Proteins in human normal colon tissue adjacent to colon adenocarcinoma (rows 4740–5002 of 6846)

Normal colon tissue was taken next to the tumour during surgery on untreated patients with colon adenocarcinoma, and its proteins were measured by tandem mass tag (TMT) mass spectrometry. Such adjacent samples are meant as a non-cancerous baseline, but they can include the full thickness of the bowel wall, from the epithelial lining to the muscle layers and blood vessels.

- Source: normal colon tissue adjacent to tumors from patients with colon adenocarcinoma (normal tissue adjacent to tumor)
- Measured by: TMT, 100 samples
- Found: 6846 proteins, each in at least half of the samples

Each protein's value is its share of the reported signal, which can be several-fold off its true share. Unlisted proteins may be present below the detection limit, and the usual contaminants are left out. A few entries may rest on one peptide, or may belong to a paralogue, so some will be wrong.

- 1-phosphatidylinositol 4,5-bisphosphate phosphodiesterase beta-4 (PLCB4) | 13 ppm
- Charged multivesicular body protein 7 (CHMP7) | 13 ppm
- UDP-N-acetylhexosamine pyrophosphorylase-like protein 1 (UAP1L1) | 13 ppm
- Protein Njmu-R1 (C17orf75) | 13 ppm
- Dihydrofolate reductase (DHFR) | 13 ppm
- ATP-dependent RNA helicase DDX54 (DDX54) | 13 ppm, seen in 93 of 100
- Telomerase protein component 1 (TEP1) | 13 ppm, seen in 95 of 100
- COMM domain-containing protein 10 (COMMD10) | 13 ppm, seen in 86 of 100
- DNA-directed RNA polymerase I subunit RPA49 (POLR1E) | 13 ppm
- Integrator complex subunit 13 (INTS13) | 13 ppm
- Small ribosomal subunit protein bS21m (MRPS21) | 13 ppm
- Poly(A) polymerase alpha (PAPOLA) | 13 ppm
- Phosphatidate cytidylyltransferase, mitochondrial (TAMM41) | 13 ppm, seen in 93 of 100
- Nebulin (NEB) | 13 ppm, seen in 86 of 100
- Inhibitor of nuclear factor kappa-B kinase subunit beta (IKBKB) | 13 ppm
- Tetratricopeptide repeat protein 39A (TTC39A) | 13 ppm
- Protein kinase C iota type (PRKCI) | 13 ppm
- TSC22 domain family protein 4 (TSC22D4) | 13 ppm
- Serpin B8 (SERPINB8) | 12 ppm
- THO complex subunit 1 (THOC1) | 12 ppm
- Maturin (MTURN) | 12 ppm
- Cytoplasmic FMR1-interacting protein 2 (CYFIP2) | 12 ppm
- Large ribosomal subunit protein mL51 (MRPL51) | 12 ppm
- Ribosomal protein S6 kinase alpha-5 (RPS6KA5) | 12 ppm
- Ribosomal RNA-processing protein 8 (RRP8) | 12 ppm
- Phosphoglycerate kinase 2 (PGK2) | 12 ppm, seen in 82 of 100
- GEM-interacting protein (GMIP) | 12 ppm
- Galectin-related protein (LGALSL) | 12 ppm, seen in 95 of 100
- FAST kinase domain-containing protein 5, mitochondrial (FASTKD5) | 12 ppm
- NAD-capped RNA hydrolase NUDT12 (NUDT12) | 12 ppm, seen in 97 of 100
- Protein O-mannosyl-transferase TMTC3 (TMTC3) | 12 ppm
- Exosome complex component RRP45 (EXOSC9) | 12 ppm
- Ras GTPase-activating protein 2 (RASA2) | 12 ppm, seen in 88 of 100
- Envoplakin (EVPL) | 12 ppm, seen in 94 of 100
- Inositol polyphosphate-5-phosphatase A (INPP5A) | 12 ppm
- GATOR2 complex protein MIOS (MIOS) | 12 ppm
- Transcription factor Sp3 (SP3) | 12 ppm, seen in 93 of 100
- Nuclear receptor corepressor 1 (NCOR1) | 12 ppm
- DNA polymerase epsilon subunit 3 (POLE3) | 12 ppm
- BMP-2-inducible protein kinase (BMP2K) | 12 ppm
- E3 ubiquitin-protein ligase TRIM38 (TRIM38) | 12 ppm, seen in 77 of 100
- Transformation/transcription domain-associated protein (TRRAP) | 12 ppm
- GTP cyclohydrolase 1 feedback regulatory protein (GCHFR) | 12 ppm
- Midasin (MDN1) | 12 ppm, seen in 87 of 100
- Exocyst complex component 6 (EXOC6) | 12 ppm, seen in 93 of 100
- E3 ubiquitin-protein ligase UBR2 (UBR2) | 12 ppm, seen in 93 of 100
- SAP30-binding protein (SAP30BP) | 12 ppm
- Mediator of RNA polymerase II transcription subunit 4 (MED4) | 12 ppm
- Lysosomal cobalamin transport escort protein LMBD1 (LMBRD1) | 12 ppm, seen in 90 of 100
- FGFR1 oncogene partner 2 (FGFR1OP2) | 12 ppm, seen in 65 of 100
- BRCA1-A complex subunit RAP80 (UIMC1) | 12 ppm, seen in 96 of 100
- Small integral membrane protein 20 (SMIM20) | 12 ppm, seen in 91 of 100
- Poliovirus receptor (PVR) | 12 ppm
- Ephrin-B2 (EFNB2) | 12 ppm
- WD repeat domain phosphoinositide-interacting protein 3 (WDR45B) | 12 ppm
- Eukaryotic translation elongation factor 1 epsilon-1 (EEF1E1) | 12 ppm
- Metastasis-associated protein MTA1 (MTA1) | 12 ppm
- Sideroflexin-4 (SFXN4) | 12 ppm
- Cartilage oligomeric matrix protein (COMP) | 12 ppm, seen in 93 of 100
- PH-interacting protein (PHIP) | 12 ppm
- Serine/threonine-protein kinase TAO1 (TAOK1) | 12 ppm, seen in 90 of 100
- Mitochondrial dicarboxylate carrier (SLC25A10) | 12 ppm, seen in 97 of 100
- Cyclin-dependent kinase 9 (CDK9) | 12 ppm
- Nucleolar protein 11 (NOL11) | 12 ppm
- Protein preY, mitochondrial (PYURF) | 12 ppm
- PHD finger protein 14 (PHF14) | 12 ppm
- Ribosomal biogenesis protein LAS1L (LAS1L) | 12 ppm
- Melanophilin (MLPH) | 12 ppm
- UPF0461 protein C5orf24 (C5orf24) | 12 ppm, seen in 93 of 100
- Immunoglobulin kappa variable 3D-15 (IGKV3D-15) | 12 ppm, seen in 84 of 100
- Proline-serine-threonine phosphatase-interacting protein 2 (PSTPIP2) | 12 ppm, seen in 95 of 100
- Heat shock 70 kDa protein 13 (HSPA13) | 12 ppm
- Proteasome maturation protein (POMP) | 12 ppm, seen in 99 of 100
- Ketimine reductase mu-crystallin (CRYM) | 12 ppm, seen in 97 of 100
- WD repeat-containing protein 70 (WDR70) | 12 ppm, seen in 93 of 100
- Glycerophosphodiester phosphodiesterase 1 (GDE1) | 12 ppm, seen in 94 of 100
- Serine/threonine-protein kinase MRCK alpha (CDC42BPA) | 12 ppm
- Dimethyladenosine transferase 1, mitochondrial (TFB1M) | 12 ppm
- U3 small nucleolar RNA-associated protein NOL7 (NOL7) | 12 ppm
- Ribonuclease K6 (RNASE6) | 12 ppm
- U3 small nucleolar RNA-associated protein 6 homolog (UTP6) | 12 ppm
- Proline-rich AKT1 substrate 1 (AKT1S1) | 12 ppm
- Large ribosomal subunit protein bL33m (MRPL33) | 12 ppm
- Cell division cycle protein 16 homolog (CDC16) | 12 ppm
- Liprin-alpha-1 (PPFIA1) | 12 ppm
- Integrin alpha-L (ITGAL) | 12 ppm
- Proto-oncogene vav (VAV1) | 12 ppm
- Protein KRI1 homolog (KRI1) | 12 ppm
- FAD-dependent oxidoreductase domain-containing protein 1 (FOXRED1) | 12 ppm
- Mitochondrial ribosome-associated GTPase 1 (MTG1) | 12 ppm
- Follistatin-related protein 1 (FSTL1) | 12 ppm
- UAP56-interacting factor (FYTTD1) | 12 ppm, seen in 96 of 100
- Secernin-3 (SCRN3) | 12 ppm
- Polyadenylate-binding protein 2 (PABPN1) | 12 ppm, seen in 95 of 100
- Protein GPR108 (GPR108) | 12 ppm, seen in 90 of 100
- Cell division cycle protein 23 homolog (CDC23) | 12 ppm
- Ribosomal RNA processing protein 1 homolog B (RRP1B) | 12 ppm
- NmrA-like family domain-containing protein 1 (NMRAL1) | 12 ppm, seen in 95 of 100
- Spastin (SPAST) | 12 ppm
- Condensin complex subunit 1 (NCAPD2) | 12 ppm
- Myotubularin-related protein 12 (MTMR12) | 12 ppm
- Protein RUFY3 (RUFY3) | 12 ppm, seen in 93 of 100
- 5'-3' exoribonuclease 1 (XRN1) | 12 ppm
- Protein Shroom3 (SHROOM3) | 12 ppm, seen in 94 of 100
- 60S ribosome subunit biogenesis protein NIP7 homolog (NIP7) | 12 ppm
- Serine-protein kinase ATM (ATM) | 12 ppm
- 2-5A-dependent ribonuclease (RNASEL) | 12 ppm
- Mitochondrial import inner membrane translocase subunit Tim23 (TIMM23) | 12 ppm
- Glutamyl-tRNA(Gln) amidotransferase subunit B, mitochondrial (GATB) | 12 ppm
- Protein FAM98C (FAM98C) | 12 ppm, seen in 93 of 100
- Tetraspanin-3 (TSPAN3) | 12 ppm, seen in 88 of 100
- Receptor expression-enhancing protein 6 (REEP6) | 12 ppm
- Beta-arrestin-2 (ARRB2) | 12 ppm
- Probable ATP-dependent RNA helicase DDX28 (DDX28) | 12 ppm
- ATP-dependent RNA helicase DDX3Y (DDX3Y) | 12 ppm, seen in 86 of 100
- Myotubularin-related protein 9 (MTMR9) | 12 ppm, seen in 97 of 100
- FHF complex subunit HOOK interacting protein 2A (FHIP2A) | 12 ppm
- Transcription elongation factor SPT4 (SUPT4H1) | 12 ppm, seen in 95 of 100
- Cytosolic endo-beta-N-acetylglucosaminidase (ENGASE) | 12 ppm
- Tetratricopeptide repeat protein 9C (TTC9C) | 12 ppm
- Fibronectin type III domain-containing protein 1 (FNDC1) | 12 ppm
- Protein Wiz (WIZ) | 12 ppm
- Macoilin (MACO1) | 12 ppm, seen in 69 of 100
- Proline-rich protein PRCC (PRCC) | 12 ppm
- Serpin B7 (SERPINB7) | 12 ppm, seen in 99 of 100
- Vacuole membrane protein 1 (VMP1) | 12 ppm
- Pregnancy zone protein (PZP) | 12 ppm, seen in 95 of 100
- Neogenin (NEO1) | 12 ppm
- Tubulin gamma-1 chain (TUBG1) | 12 ppm
- High affinity cationic amino acid transporter 1 (SLC7A1) | 12 ppm, seen in 95 of 100
- SWI/SNF-related matrix-associated actin-dependent regulator of chromatin subfamily D member 1 (SMARCD1) | 12 ppm, seen in 81 of 100
- NADH-cytochrome b5 reductase 2 (CYB5R2) | 12 ppm
- ENSG00000206418 | 12 ppm
- Uncharacterized protein KIAA1671 (KIAA1671) | 12 ppm, seen in 93 of 100
- Nuclear transcription factor Y subunit alpha (NFYA) | 12 ppm
- Lipid scramblase CLPTM1L (CLPTM1L) | 11 ppm
- Unconventional myosin-Va (MYO5A) | 11 ppm, seen in 95 of 100
- Trans-3-hydroxy-L-proline dehydratase (L3HYPDH) | 11 ppm
- Transcription initiation factor TFIID subunit 10 (TAF10) | 11 ppm, seen in 93 of 100
- Papilin (PAPLN) | 11 ppm
- TRAF2 and NCK-interacting protein kinase (TNIK) | 11 ppm, seen in 84 of 100
- Sterol O-acyltransferase 1 (SOAT1) | 11 ppm
- Coiled-coil domain-containing protein 134 (CCDC134) | 11 ppm
- Dihydroxyacetone phosphate acyltransferase (GNPAT) | 11 ppm
- Carboxylesterase 3 (CES3) | 11 ppm
- NEDD4-binding protein 1 (N4BP1) | 11 ppm, seen in 84 of 100
- Vesicle transport through interaction with t-SNAREs homolog 1A (VTI1A) | 11 ppm, seen in 95 of 100
- Lipid droplet-associated hydrolase (LDAH) | 11 ppm
- CCR4-NOT transcription complex subunit 2 (CNOT2) | 11 ppm
- Small G protein signaling modulator 3 (SGSM3) | 11 ppm
- Docking protein 2 (DOK2) | 11 ppm, seen in 93 of 100
- Gem-associated protein 4 (GEMIN4) | 11 ppm
- Phosphatidylinositol 3-kinase regulatory subunit alpha (PIK3R1) | 11 ppm, seen in 93 of 100
- RNA-binding protein 34 (RBM34) | 11 ppm, seen in 93 of 100
- CD82 antigen (CD82) | 11 ppm
- Interferon regulatory factor 9 (IRF9) | 11 ppm
- Breakpoint cluster region protein (BCR) | 11 ppm
- Nuclear respiratory factor 1 (NRF1) | 11 ppm
- Epidermal growth factor receptor kinase substrate 8-like protein 1 (EPS8L1) | 11 ppm, seen in 93 of 100
- Cholinesterase (BCHE) | 11 ppm, seen in 98 of 100
- Proteasome assembly chaperone 3 (PSMG3) | 11 ppm
- Tudor-interacting repair regulator protein (NUDT16L1) | 11 ppm
- Syntaxin-6 (STX6) | 11 ppm
- Myocardin-related transcription factor B (MRTFB) | 11 ppm, seen in 80 of 100
- Nicotinamide/nicotinic acid mononucleotide adenylyltransferase 3 (NMNAT3) | 11 ppm
- Zinc finger FYVE domain-containing protein 16 (ZFYVE16) | 11 ppm
- Dipeptidyl peptidase 4 (DPP4) | 11 ppm, seen in 96 of 100
- Integrator complex subunit 5 (INTS5) | 11 ppm
- Coatomer subunit zeta-2 (COPZ2) | 11 ppm
- Sperm-associated antigen 7 (SPAG7) | 11 ppm
- Mediator of RNA polymerase II transcription subunit 23 (MED23) | 11 ppm
- GPN-loop GTPase 1 (GPN1) | 11 ppm, seen in 94 of 100
- Coagulation factor X (F10) | 11 ppm, seen in 97 of 100
- Equilibrative nucleoside transporter 1 (SLC29A1) | 11 ppm
- Regulator of nonsense transcripts 3B (UPF3B) | 11 ppm
- Cyclic AMP-responsive element-binding protein 1 (CREB1) | 11 ppm
- Phosphatidylglycerophosphatase and protein-tyrosine phosphatase 1 (PTPMT1) | 11 ppm
- ER lumen protein-retaining receptor 3 (KDELR3) | 11 ppm
- Histone PARylation factor 1 (HPF1) | 11 ppm
- Mesoderm induction early response protein 1 (MIER1) | 11 ppm
- Protein wntless homolog (WLS) | 11 ppm, seen in 96 of 100
- ENSG00000187479 | 11 ppm
- Calpain-9 (CAPN9) | 11 ppm, seen in 87 of 100
- Alpha-N-acetylglucosaminidase (NAGLU) | 11 ppm
- U3 small nucleolar RNA-associated protein 4 homolog (UTP4) | 11 ppm
- Type-1 angiotensin II receptor-associated protein (AGTRAP) | 11 ppm, seen in 95 of 100
- Band 4.1-like protein 5 (EPB41L5) | 11 ppm
- Armadillo repeat-containing protein 6 (ARMC6) | 11 ppm
- Inositol hexakisphosphate and diphosphoinositol-pentakisphosphate kinase 2 (PPIP5K2) | 11 ppm
- Endoplasmic reticulum-Golgi intermediate compartment protein 2 (ERGIC2) | 11 ppm
- Ran-binding protein 9 (RANBP9) | 11 ppm
- Integrin alpha-9 (ITGA9) | 11 ppm, seen in 98 of 100
- Serum amyloid A-1 protein (SAA1) | 11 ppm, seen in 91 of 100
- Syntaxin-binding protein 6 (STXBP6) | 11 ppm, seen in 91 of 100
- Sodium/calcium exchanger 1 (SLC8A1) | 11 ppm, seen in 86 of 100
- Lysophospholipid acyltransferase LPCAT4 (LPCAT4) | 11 ppm
- DNA-directed RNA polymerases I, II, and III subunit RPABC2 (POLR2F) | 11 ppm, seen in 90 of 100
- NF-kappa-B-repressing factor (NKRF) | 11 ppm
- Protein tyrosine phosphatase type IVA 1 (PTP4A1) | 11 ppm
- Non-homologous end-joining factor 1 (NHEJ1) | 11 ppm
- Probable ATP-dependent RNA helicase DDX52 (DDX52) | 11 ppm
- Rab11 family-interacting protein 5 (RAB11FIP5) | 11 ppm
- Vesicle transport protein SFT2B (SFT2D2) | 11 ppm, seen in 97 of 100
- Synergin gamma (SYNRG) | 11 ppm
- Microsomal triglyceride transfer protein large subunit (MTTP) | 11 ppm, seen in 85 of 100
- Ubiquitin-like protein 3 (UBL3) | 11 ppm, seen in 93 of 100
- SR-related and CTD-associated factor 8 (SCAF8) | 11 ppm
- Abasic site processing protein HMCES (HMCES) | 11 ppm
- Transcription elongation factor A protein-like 4 (TCEAL4) | 11 ppm, seen in 95 of 100
- Protein PET100 homolog, mitochondrial (PET100) | 11 ppm, seen in 85 of 100
- Caspase-4 (CASP4) | 11 ppm, seen in 86 of 100
- Coiled-coil domain-containing protein 127 (CCDC127) | 11 ppm, seen in 82 of 100
- GRB2-associated-binding protein 1 (GAB1) | 11 ppm
- Vam6/Vps39-like protein (VPS39) | 11 ppm
- GPI ethanolamine phosphate transferase 3, catalytic subunit (PIGO) | 11 ppm
- Ubiquitin-like protein ATG12 (ATG12) | 11 ppm, seen in 97 of 100
- Vascular endothelial zinc finger 1 (VEZF1) | 11 ppm, seen in 93 of 100
- UDP-N-acetylglucosamine transferase subunit ALG13 (ALG13) | 11 ppm, seen in 93 of 100
- Dephospho-CoA kinase domain-containing protein (DCAKD) | 11 ppm
- Creatine kinase S-type, mitochondrial (CKMT2) | 11 ppm, seen in 88 of 100
- Syntaxin-binding protein 5 (STXBP5) | 11 ppm
- Disco-interacting protein 2 homolog C (DIP2C) | 11 ppm, seen in 94 of 100
- Choline transporter-like protein 4 (SLC44A4) | 11 ppm, seen in 95 of 100
- Unconventional myosin-XVB (MYO15B) | 11 ppm
- RING finger protein unkempt homolog (UNK) | 11 ppm, seen in 94 of 100
- Protein FAM234A (FAM234A) | 11 ppm
- SURP and G-patch domain-containing protein 2 (SUGP2) | 11 ppm
- Small ribosomal subunit protein uS3m (MRPS24) | 11 ppm, seen in 92 of 100
- Ribosomal oxygenase 2 (RIOX2) | 11 ppm
- Probable ATP-dependent RNA helicase DDX41 (DDX41) | 11 ppm
- Protein canopy homolog 4 (CNPY4) | 11 ppm, seen in 82 of 100
- RAB7A-interacting MON1-CCZ1 complex subunit 1 (RIMOC1) | 11 ppm, seen in 89 of 100
- Triple functional domain protein (TRIO) | 11 ppm
- Inositol polyphosphate 5-phosphatase K (INPP5K) | 11 ppm
- Biorientation of chromosomes in cell division protein 1-like 1 (BOD1L1) | 11 ppm
- REST corepressor 1 (RCOR1) | 11 ppm
- BTB/POZ domain-containing protein KCTD14 (KCTD14) | 11 ppm
- Calcyphosin (CAPS) | 11 ppm, seen in 87 of 100
- Protein THEMIS2 (THEMIS2) | 11 ppm
- Ephrin type-B receptor 3 (EPHB3) | 11 ppm, seen in 94 of 100
- Proton-coupled zinc antiporter SLC30A1 (SLC30A1) | 11 ppm, seen in 95 of 100
- Serine/threonine-protein kinase D2 (PRKD2) | 11 ppm, seen in 97 of 100
- tRNA (guanine-N(7)-)-methyltransferase (METTL1) | 11 ppm
- Phosphatidylinositol 3,4,5-trisphosphate-dependent Rac exchanger 1 protein (PREX1) | 11 ppm
- Protein Hook homolog 2 (HOOK2) | 11 ppm
- ADP-ribosylation factor-related protein 1 (ARFRP1) | 10 ppm
- Ubiquitin-conjugating enzyme E2 Q1 (UBE2Q1) | 10 ppm, seen in 85 of 100
- Deubiquitinase OTUD6B (OTUD6B) | 10 ppm
- Hepatocyte nuclear factor 4-alpha (HNF4A) | 10 ppm, seen in 93 of 100
- UPF0729 protein C18orf32 (C18orf32) | 10 ppm
- Collagen alpha-1(XVII) chain (COL17A1) | 10 ppm, seen in 83 of 100
- Serine/threonine-protein phosphatase 2A 65 kDa regulatory subunit A beta isoform (PPP2R1B) | 10 ppm
- G-protein-signaling modulator 3 (GPSM3) | 10 ppm
- Intercellular adhesion molecule 2 (ICAM2) | 10 ppm
- Apoptosis facilitator Bcl-2-like protein 14 (BCL2L14) | 10 ppm, seen in 86 of 100
- Serine/threonine-protein phosphatase 2B catalytic subunit beta isoform (PPP3CB) | 10 ppm
- Protein cornichon homolog 4 (CNIH4) | 10 ppm
- Single Ig IL-1-related receptor (SIGIRR) | 10 ppm, seen in 91 of 100
- Complement factor H-related protein 2 (CFHR2) | 10 ppm, seen in 82 of 100
- Muscleblind-like protein 2 (MBNL2) | 10 ppm
- Nostrin (NOSTRIN) | 10 ppm
- Protein EFR3 homolog A (EFR3A) | 10 ppm
- Receptor expression-enhancing protein 4 (REEP4) | 10 ppm, seen in 93 of 100